# ywhabl Tyrosine 3-monooxygenase/tryptophan 5-monooxygenase activation protein, beta polypeptide like, Danio rerio

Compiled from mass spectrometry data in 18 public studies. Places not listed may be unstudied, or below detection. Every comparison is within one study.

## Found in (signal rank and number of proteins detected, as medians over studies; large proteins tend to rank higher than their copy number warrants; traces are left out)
• telencephalon  #77 of 700 (1 study)
• endothelial cells  #130 of 2000 (1 study)
• eye  #130 of 1700 (2 studies, 100 to 150)
• PAC2 cells  #260 of 6400 (1 study)
• tectum and habenula  #110 of 720 (1 study)
• atrium  #390 of 5300 (1 study)
• heart atrium  #160 of 830 (1 study)
• ventricle  #420 of 5000 (1 study)
• embryo  #250 of 1500 (3 studies, 110 to 370)
• medulla oblongata  #160 of 580 (1 study)
• larva  #270 of 1300 (1 study)
• sperm  #560 of 4700 (1 study)
• larval trunk  #610 of 5700 (1 study)
• heart  #330 of 1200 (1 study)
• heart ventricle  #220 of 440 (1 study)
• testis  #400 of 1100 (1 study)
• liver  #1200 of 5200 (1 study)

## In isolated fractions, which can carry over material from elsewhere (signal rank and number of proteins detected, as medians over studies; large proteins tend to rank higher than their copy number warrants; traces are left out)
• lens, cortex  #220 of 1600 (1 study)
• lens, nucleus  #270 of 1500 (1 study)